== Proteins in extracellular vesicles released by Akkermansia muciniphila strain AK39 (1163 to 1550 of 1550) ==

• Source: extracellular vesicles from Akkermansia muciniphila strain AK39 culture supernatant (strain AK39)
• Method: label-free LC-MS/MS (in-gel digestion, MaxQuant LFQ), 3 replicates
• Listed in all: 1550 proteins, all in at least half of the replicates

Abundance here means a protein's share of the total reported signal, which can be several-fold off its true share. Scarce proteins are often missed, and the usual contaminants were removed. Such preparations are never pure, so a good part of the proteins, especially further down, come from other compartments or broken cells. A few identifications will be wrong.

gene_or_accession	name	abundance (ppm)
WP_240454313.1	lipid-A-disaccharide synthase	32
WP_102721313.1	agmatine deiminase family protein	32
WP_022395916.1	SulP family inorganic anion transporter	32
WP_022395996.1	AMP-binding protein	32
WP_102722709.1	arsenate reductase family protein	32
WP_180970984.1	glycoside hydrolase N-terminal domain-containing protein	32
WP_102722013.1	ABC transporter ATP-binding protein	32
WP_102722204.1	YidE/YbjL duplication	32
WP_102722798.1	glutamine synthetase III	31
WP_161994082.1	SHD1 domain-containing protein	31
WP_022398202.1	heme-binding domain-containing protein	31
WP_022396392.1	3-deoxy-7-phosphoheptulonate synthase	31
WP_102720989.1	8-amino-7-oxononanoate synthase	31
WP_102722580.1	signal peptidase I	30
WP_102734936.1	LysM peptidoglycan-binding domain-containing protein	30
WP_240454340.1	peptidoglycan endopeptidase	30
WP_215832632.1	ribonuclease HIII	30
WP_094139289.1	PDZ domain-containing protein	30
WP_022398097.1	response regulator transcription factor	30
WP_022396162.1	polymer-forming cytoskeletal protein	30
WP_102734695.1	catalase HPII	30
WP_022198256.1	phosphoribosylamine--glycine ligase	30
WP_146018222.1	hypothetical protein	30
WP_022397153.1	hypothetical protein	29
rimO	Ribosomal protein uS12 methylthiotransferase RimO	29
WP_022396388.1	sugar O-acetyltransferase	29
WP_128153744.1	hypothetical protein	29
WP_022396268.1	(E)-4-hydroxy-3-methylbut-2-enyl-diphosphate synthase	29
WP_102721997.1	sugar MFS transporter	29
WP_012420842.1	MerR family transcriptional regulator	29
WP_102721107.1	HD domain-containing protein	29
WP_180971097.1	hypothetical protein	29
WP_022396929.1	TolC family protein	28
WP_031931486.1	rubrerythrin	28
WP_146017867.1	hypothetical protein	28
WP_022395960.1	KH domain-containing protein	28
WP_240454359.1	16S rRNA (cytosine(1402)-N(4))-methyltransferase RsmH	28
WP_022397790.1	50S ribosomal protein L23	28
WP_022396034.1	aminopeptidase	28
WP_205575885.1	hypothetical protein	28
WP_102722856.1	AsnC family transcriptional regulator	28
WP_180970950.1	hypothetical protein	28
WP_180971113.1	DUF2135 domain-containing protein	28
WP_012419993.1	DJ-1/PfpI family protein	28
WP_102722830.1	NADH dehydrogenase (quinone) subunit D	27
WP_102722823.1	30S ribosomal protein S12 methylthiotransferase RimO	27
WP_180971838.1	competence/damage-inducible protein A	27
WP_102733476.1	sulfatase	27
WP_205597350.1	thiamine phosphate synthase	27
WP_102726475.1	ATP-dependent chaperone ClpB	27
WP_162610401.1	tetratricopeptide repeat protein	27
WP_102721566.1	class I SAM-dependent methyltransferase	27
WP_022395948.1	cysteine desulfurase	27
WP_240454349.1	alkaline phosphatase family protein	27
WP_146018194.1	VWA domain-containing protein	27
WP_022397253.1	prepilin-type N-terminal cleavage/methylation domain-containing protein	27
WP_102722748.1	glycoside hydrolase	27
WP_022197667.1	alcohol dehydrogenase catalytic domain-containing protein	26
WP_260734473.1	NADH-quinone oxidoreductase subunit H	26
WP_213075227.1	hypothetical protein	26
WP_102721480.1	glycosyltransferase family 10	26
WP_012420594.1	RIP metalloprotease RseP	26
WP_102722722.1	hypothetical protein	26
WP_180971081.1	MFS transporter	26
WP_102722308.1	pyrroline-5-carboxylate reductase	26
WP_102722807.1	alpha-amylase family glycosyl hydrolase	26
WP_102722488.1	zinc-binding dehydrogenase	26
WP_102721679.1	radical SAM protein	26
WP_102747662.1	class I SAM-dependent RNA methyltransferase	26
WP_128153809.1	hypothetical protein	25
WP_102722579.1	FAD-binding protein	25
WP_102722710.1	MBL fold metallo-hydrolase	25
WP_102721253.1	aminotransferase class V-fold PLP-dependent enzyme	25
WP_102722334.1	transcriptional regulator	25
WP_022397554.1	alpha/beta hydrolase	25
WP_102732863.1	metal ABC transporter ATP-binding protein	25
WP_205575875.1	hypothetical protein	25
WP_102734839.1	hypothetical protein	25
WP_102722188.1	hypothetical protein	24
WP_146018251.1	hypothetical protein	24
WP_180971530.1	metal ABC transporter substrate-binding protein	24
WP_102722105.1	UDP-N-acetylmuramoyl-tripeptide--D-alanyl-D-alanine ligase	24
WP_180971802.1	LicD family protein	24
WP_022396573.1	thioredoxin domain-containing protein	24
WP_102734415.1	tRNA (adenosine(37)-N6)-threonylcarbamoyltransferase complex transferase subunit TsaD	24
WP_102721238.1	DUF2851 family protein	24
WP_102733116.1	LPS-assembly protein LptD	24
WP_022397643.1		23
WP_102721756.1	lactate utilization protein	23
WP_180972886.1	cysteine desulfurase	23
WP_022397793.1	hypothetical protein	23
WP_046436086.1	hypothetical protein	23
WP_180971771.1	efflux transporter outer membrane subunit	23
WP_240454351.1	glutamate-5-semialdehyde dehydrogenase	23
WP_012419746.1	hypothetical protein	23
WP_012419301.1	small basic protein	23
WP_102721419.1	prephenate dehydratase	23
WP_102721675.1	FAD-binding oxidoreductase	23
WP_022396925.1	hypothetical protein	23
WP_128153716.1	glucose-1-phosphate thymidylyltransferase RfbA	23
WP_102722011.1	alanine racemase	23
WP_232051419.1	DNA adenine methylase	23
WP_180970976.1	sodium:calcium symporter	22
WP_022396570.1	hemolysin family protein	22
WP_022398147.1	ATP-binding cassette domain-containing protein	22
WP_102722674.1	polyphosphate kinase 2 family protein	22
WP_102721467.1	GNAT family N-acetyltransferase	22
WP_240454328.1	pyridoxal phosphate-dependent aminotransferase	22
WP_102721556.1	LysR family transcriptional regulator	22
WP_102722016.1	ABC transporter permease	22
WP_102734315.1	N-acetylmuramoyl-L-alanine amidase	22
WP_180971041.1	L,D-transpeptidase family protein	22
WP_102722766.1	L-serine ammonia-lyase	22
WP_180970910.1	pyridoxal-phosphate dependent enzyme	22
WP_180971024.1	family 20 glycosylhydrolase	22
WP_102721856.1	hypothetical protein	22
WP_102721882.1	3-5 exonuclease	22
WP_102721135.1	hypothetical protein	22
WP_022197564.1	Amuc_1434 family mucin 2-degrading aspartic protease	21
WP_102722265.1	phosphopyruvate hydratase	21
WP_102734807.1	discoidin domain-containing protein	21
WP_012421052.1	MarR family transcriptional regulator	21
WP_102722793.1	tetratricopeptide repeat protein	21
WP_102734854.1	ABC transporter substrate-binding protein	21
WP_180971767.1	sulfatase-like hydrolase/transferase	21
WP_012420527.1	SLC13 family permease	21
WP_022396732.1	substrate-binding domain-containing protein	21
WP_102721166.1	hypothetical protein	21
WP_012420714.1	nicotinate-nucleotide--dimethylbenzimidazole phosphoribosyltransferase	21
WP_102721125.1	4Fe-4S binding protein	21
WP_102734484.1	8-amino-7-oxononanoate synthase	21
WP_022198714.1	excinuclease ABC subunit UvrB	20
WP_046436999.1	polysaccharide biosynthesis tyrosine autokinase	20
WP_102721407.1	RNA polymerase factor sigma-54	20
WP_022397229.1	ankyrin repeat domain-containing protein	20
ispG	4-hydroxy-3-methylbut-2-en-1-yl diphosphate synthase (flavodoxin)	19
WP_102721423.1	DUF4340 domain-containing protein	19
WP_146018172.1	DUF3313 domain-containing protein	19
WP_012420088.1	preprotein translocase subunit SecE	19
WP_102722913.1	putative manganese-dependent inorganic diphosphatase	19
WP_102722904.1	M23 family metallopeptidase	19
WP_102721168.1	ABC-F family ATP-binding cassette domain-containing protein	19
WP_102721207.1	glycosyltransferase family 4 protein	19
WP_022396892.1	hypothetical protein	19
WP_240454393.1	hypothetical protein	19
WP_094136914.1	ATP synthase F0 subunit B	19
WP_022395974.1	TonB family protein	19
WP_022396650.1	nickel pincer cofactor biosynthesis protein LarC	19
WP_102734815.1	Asp-tRNA(Asn)/Glu-tRNA(Gln) amidotransferase subunit GatB	19
WP_180971129.1	sel1 repeat family protein	19
WP_180970933.1	amidohydrolase	19
WP_180971773.1	hydroxymethylbilane synthase	19
WP_232051389.1	orotidine-5-phosphate decarboxylase	19
WP_031930870.1	tetratricopeptide repeat protein	19
WP_102722836.1	nucleoside triphosphate pyrophosphohydrolase	18
WP_146018155.1	alpha/beta hydrolase	18
WP_240454365.1	sugar-binding protein	18
WP_128153864.1	hypothetical protein	18
WP_022396718.1	biosynthetic arginine decarboxylase	18
WP_180971003.1	alpha-galactosidase	18
WP_102734575.1	alpha amylase C-terminal domain-containing protein	18
WP_012420244.1	magnesium transporter CorA family protein	18
WP_102722281.1	NADH:flavin oxidoreductase	18
WP_128153499.1	hypothetical protein	18
WP_102721601.1	glycosyltransferase	18
WP_102733960.1	alpha-galactosidase	18
WP_102721242.1	16S rRNA (adenine(1518)-N(6)/adenine(1519)-N(6))-dimethyltransferase RsmA	18
WP_022396648.1	nickel pincer cofactor biosynthesis protein LarB	17
WP_022197849.1	GNAT family N-acetyltransferase	17
WP_102721432.1	hypothetical protein	17
WP_102722014.1	extracellular solute-binding protein	17
WP_102721045.1	ATP-binding cassette domain-containing protein	17
WP_102733161.1	hypothetical protein	17
WP_102722358.1	alanine racemase	17
WP_102721172.1	cysteine--tRNA ligase	17
WP_128191250.1	hypothetical protein	17
WP_022396626.1	DNA-directed RNA polymerase subunit omega	17
WP_102721990.1	pirin family protein	17
WP_022397151.1	serine protease	17
WP_102722421.1	MFS transporter	17
WP_102721398.1	hypothetical protein	16
WP_102721725.1	alpha amylase C-terminal domain-containing protein	16
WP_102722636.1	hypothetical protein	16
WP_102722485.1	hypothetical protein	16
WP_102722740.1	homoserine O-acetyltransferase	16
WP_102721417.1	NAD-dependent DNA ligase LigA	16
WP_180971067.1	ABC transporter ATP-binding protein/permease	16
WP_102721809.1	cobyric acid synthase	16
WP_102753026.1	hypothetical protein	16
WP_022396455.1	glycosyltransferase family 2 protein	16
WP_102721874.1	ABC transporter permease	16
WP_022396713.1	ribulose-phosphate 3-epimerase	16
WP_232051390.1	GIY-YIG nuclease family protein	16
WP_094139574.1	AGE family epimerase/isomerase	16
WP_046434601.1	MmcQ/YjbR family DNA-binding protein	16
WP_022398150.1	TIGR01777 family oxidoreductase	16
WP_022396972.1	efflux RND transporter periplasmic adaptor subunit	16
WP_102733515.1	NADH-quinone oxidoreductase subunit M	15
WP_102721005.1	DNA polymerase IV	15
WP_046435539.1	hypothetical protein	15
WP_102721416.1	CDP-diacylglycerol--glycerol-3-phosphate 3-phosphatidyltransferase	15
WP_102721218.1	cadmium-translocating P-type ATPase	15
WP_102722721.1	LptF/LptG family permease	15
WP_102722097.1	3-dehydroquinate synthase	15
WP_162000099.1	hypothetical protein	15
WP_180970912.1	hypothetical protein	15
WP_022198214.1	hypothetical protein	15
WP_102722714.1	SEL1-like repeat protein	15
WP_102722062.1	DNA adenine methylase	15
WP_022398376.1	phosphomethylpyrimidine synthase ThiC	15
WP_102721422.1	Nif3-like dinuclear metal center hexameric protein	15
mnmA	tRNA-specific 2-thiouridylase MnmA	15
WP_102721575.1	beta-N-acetylhexosaminidase	14
WP_022198796.1	lysophospholipid acyltransferase family protein	14
WP_102721911.1	hemolysin family protein	14
glsA	Glutaminase	14
WP_232051424.1	lipid-A-disaccharide synthase	14
WP_146018247.1	transglutaminase-like domain-containing protein	14
WP_022396717.1	carboxynorspermidine decarboxylase	14
WP_102734741.1	single-stranded-DNA-specific exonuclease RecJ	14
WP_102722129.1	autotransporter outer membrane beta-barrel domain-containing protein	14
WP_022395972.1	endonuclease/exonuclease/phosphatase family protein	14
WP_102721867.1	hypothetical protein	14
WP_102721513.1	helix-turn-helix transcriptional regulator	14
WP_102722368.1	hypothetical protein	14
WP_102752976.1	hypothetical protein	14
WP_156340768.1	autotransporter-associated beta strand repeat-containing protein	14
WP_022397584.1	M42 family metallopeptidase	14
bioD	ATP-dependent dethiobiotin synthetase BioD	13
WP_146018241.1	hypothetical protein	13
WP_102721771.1	ATP-dependent DNA helicase	13
WP_102721891.1	glycoside hydrolase family 75 protein	13
WP_102721600.1	glycosyltransferase	13
WP_102721139.1	fumarate reductase/succinate dehydrogenase flavoprotein subunit	13
WP_180971014.1	dNTP triphosphohydrolase	13
WP_102721212.1	hypothetical protein	13
WP_102722541.1	polyprenyl synthetase family protein	13
WP_102721115.1	DJ-1/PfpI family protein	13
WP_128191248.1	hypothetical protein	13
WP_102722938.1	Cof-type HAD-IIB family hydrolase	13
WP_146018169.1	hypothetical protein	13
WP_022396970.1	ABC transporter permease	13
WP_128153425.1	hypothetical protein	13
WP_102722051.1	3-phosphoshikimate 1-carboxyvinyltransferase	13
WP_161994072.1	thioredoxin family protein	13
WP_102722821.1	DNA primase	13
WP_102734952.1	autotransporter outer membrane beta-barrel domain-containing protein	13
WP_022397722.1	3-isopropylmalate dehydratase small subunit	12
WP_102721735.1	SoxR reducing system RseC family protein	12
WP_161994081.1	thioredoxin-like domain-containing protein	12
WP_102733113.1	hypothetical protein	12
WP_102722615.1	serine hydrolase	12
prfA	Peptide chain release factor 1	12
WP_046434574.1	phosphopyruvate hydratase	12
WP_172621306.1	type I-C CRISPR-associated protein Cas7/Csd2	12
WP_102734652.1	efflux RND transporter permease subunit	12
WP_102721605.1	hypothetical protein	12
WP_102736294.1	redoxin domain-containing protein	12
WP_102734837.1	hypothetical protein	12
WP_022396142.1	hypothetical protein	12
WP_102721111.1	glycosyltransferase	12
WP_094140779.1	M23 family metallopeptidase	12
WP_180970918.1	Swt1 family HEPN domain-containing protein	12
WP_022198539.1	YdjY domain-containing protein	12
WP_102721299.1	hypothetical protein	12
WP_180971828.1	2-succinyl-5-enolpyruvyl-6-hydroxy-3-cyclohexene-1-carboxylic-acid synthase	11
WP_102722305.1	hypothetical protein	11
WP_102722792.1	transglycosylase domain-containing protein	11
WP_012420626.1	adenylyltransferase/cytidyltransferase family protein	11
WP_022396020.1	carboxylating nicotinate-nucleotide diphosphorylase	11
WP_102722870.1	dTDP-glucose 4,6-dehydratase	11
WP_102721274.1	ATP-dependent helicase	11
WP_102722810.1	inorganic phosphate transporter	11
WP_065529457.1	GatB/YqeY domain-containing protein	11
WP_128153718.1	hypothetical protein	11
WP_256943612.1	DNA mismatch repair protein MutS	11
WP_146018209.1	tetratricopeptide repeat protein	11
WP_162000107.1	glycoside hydrolase	11
WP_102732438.1	BatD family protein	11
WP_022397745.1	hypothetical protein	11
WP_102722429.1	polysaccharide biosynthesis tyrosine autokinase	10
WP_102721420.1	hypothetical protein	10
WP_102721043.1	peptidylprolyl isomerase	10
WP_102722080.1	HlyD family efflux transporter periplasmic adaptor subunit	10
WP_102721164.1	GDSL-type esterase/lipase family protein	10
WP_102722103.1	LysM peptidoglycan-binding domain-containing protein	10
WP_102721504.1	NADH-quinone oxidoreductase subunit C	9.9
WP_157738220.1	L,D-transpeptidase family protein	9.9
WP_128153562.1	transglycosylase domain-containing protein	9.8
WP_022396351.1	cation:proton antiporter	9.8
WP_205575935.1	mannose-1-phosphate guanylyltransferase	9.7
WP_094140339.1	chromosomal replication initiator protein DnaA	9.6
WP_022396620.1	tRNA (adenosine(37)-N6)-threonylcarbamoyltransferase complex dimerization subunit type 1 TsaB	9.5
WP_102721569.1	flotillin-like protein FloA	9.4
WP_102721194.1	hypothetical protein	9.3
WP_102722220.1	DNA repair protein RecN	9.3
WP_244060104.1	DNA mismatch repair protein MutS	9.3
WP_240454324.1	NAD(P)H-dependent oxidoreductase	9.3
WP_240454297.1	phosphoribosylformimino-5-aminoimidazole carboxamide ribotide isomerase	9.2
WP_102721283.1	N-acetylmuramoyl-L-alanine amidase	9.2
WP_102722155.1	ankyrin repeat domain-containing protein	9.1
WP_102722136.1	nucleotidyl transferase AbiEii/AbiGii toxin family protein	9
WP_102721165.1	hypothetical protein	9
WP_012420812.1	DUF58 domain-containing protein	8.9
WP_022395995.1	exodeoxyribonuclease VII large subunit	8.9
WP_102722846.1	hemolysin family protein	8.7
WP_102733707.1	L-threonylcarbamoyladenylate synthase	8.7
WP_180970972.1	transcription-repair coupling factor	8.6
WP_180970966.1	aminotransferase class I/II-fold pyridoxal phosphate-dependent enzyme	8.5
WP_102734849.1	hypothetical protein	8.4
WP_022196908.1	ATP-binding cassette domain-containing protein	8.3
WP_102721726.1	ornithine cyclodeaminase	8.3
WP_161994125.1	metal ABC transporter substrate-binding protein	8.2
WP_102722002.1	thioredoxin family protein	8.2
WP_180971100.1	uracil-DNA glycosylase	8
WP_205597361.1	ferrous iron transport protein B	8
WP_022395992.1	tetratricopeptide repeat protein	8
WP_022396674.1	putative Na+/H+ antiporter	7.9
WP_022397821.1	hypothetical protein	7.8
WP_102722493.1	hypothetical protein	7.8
WP_102722701.1	DUF5069 domain-containing protein	7.6
WP_180971091.1	polysaccharide pyruvyl transferase family protein	7.5
WP_046437071.1	hypothetical protein	7.5
WP_180970944.1	polysaccharide deacetylase family protein	7.5
WP_022397628.1	tetraacyldisaccharide 4-kinase	7.4
WP_022396472.1	ribosome small subunit-dependent GTPase A	7.3
WP_051729148.1	efflux RND transporter periplasmic adaptor subunit	6.8
WP_012421152.1	nickel-dependent hydrogenase large subunit	6.8
WP_022396897.1	UvrD-helicase domain-containing protein	6.8
WP_256151033.1	isoprenyl transferase	6.6
WP_161994180.1	TIGR01777 family oxidoreductase	6.5
WP_146018111.1	hypothetical protein	6.3
WP_102720999.1	ATP-binding cassette domain-containing protein	6.2
WP_102721829.1	discoidin domain-containing protein	6.2
WP_022397737.1	ATP-binding cassette domain-containing protein	6.1
WP_102722918.1	NAD(P)H-hydrate dehydratase	6.1
WP_102721367.1	fumarylacetoacetate hydrolase family protein	6.1
WP_102721310.1	helix-turn-helix domain-containing GNAT family N-acetyltransferase	6
WP_102733969.1	ferritin-like domain-containing protein	5.9
WP_012420453.1	hypothetical protein	5.9
WP_102722164.1	DNA replication and repair protein RecF	5.8
WP_180976246.1	exo-alpha-sialidase	5.8
WP_102722015.1	ABC transporter permease subunit	5.8
WP_022398279.1	sulfatase-like hydrolase/transferase	5.7
WP_102722036.1	DUF4230 domain-containing protein	5.6
WP_102722909.1	SagB/ThcOx family dehydrogenase	5.6
WP_012420532.1	type I 3-dehydroquinate dehydratase	5.6
WP_102721261.1	sulfatase-like hydrolase/transferase	5.6
WP_102734547.1	4-hydroxy-3-methylbut-2-enyl diphosphate reductase	5.5
WP_102721917.1	sugar O-acetyltransferase	5.5
WP_180970955.1	OmpA family protein	5.4
ruvB	Holliday junction branch migration complex subunit RuvB	5.4
WP_128153900.1	polysaccharide deacetylase family protein	5.4
WP_146019644.1	hypothetical protein	5.2
WP_022198018.1	hypothetical protein	5.2
WP_102728820.1	shikimate dehydrogenase	5.2
WP_180971074.1	EF-hand domain-containing protein	5.1
WP_102721522.1	nickel-dependent hydrogenase large subunit	4.9
WP_012419488.1	hypothetical protein	4.8
WP_180970992.1	ATP-dependent DNA helicase RecG	4.2
WP_102721191.1	hypothetical protein	4.1
WP_162000334.1	PDZ domain-containing protein	4.1
WP_102721354.1	SUMF1/EgtB/PvdO family nonheme iron enzyme	3.9
WP_102722893.1	SUMF1/EgtB/PvdO family nonheme iron enzyme	3.5
WP_102722047.1	HAMP domain-containing histidine kinase	3.5
WP_205575937.1	hypothetical protein	3.5
WP_022398146.1	FadR family transcriptional regulator	3.3
WP_012419296.1	MBL fold metallo-hydrolase	3.3
WP_180970979.1	efflux RND transporter permease subunit	3
WP_102734307.1	type IIA DNA topoisomerase subunit B	3
WP_031929972.1	TIGR00282 family metallophosphoesterase	2.9
WP_035196530.1	chaperonin GroEL	2.7
WP_238623589.1	sugar-binding protein	2.4
WP_102721064.1	hypothetical protein	2.4
WP_240454373.1	aldo/keto reductase	2.4
WP_102734593.1	exo-alpha-sialidase	2.2
WP_180971045.1	NPCBM/NEW2 domain-containing protein	2.2
WP_197736725.1	beta-galactosidase	2.1
WP_094139784.1	SUMF1/EgtB/PvdO family nonheme iron enzyme	2
WP_022397492.1	BatA and WFA domain-containing protein	1.9
WP_022196910.1	hypothetical protein	1.6
WP_128153774.1	hypothetical protein	1.5
WP_102721995.1	L-fuculokinase	1.3
WP_102734888.1	serine/threonine protein kinase	1.1
WP_102722306.1	hypothetical protein	1.1
WP_031930425.1	translation elongation factor Ts, partial	1.1
WP_102734963.1	sugar-binding protein	0.53
WP_102734761.1	hypothetical protein	0.22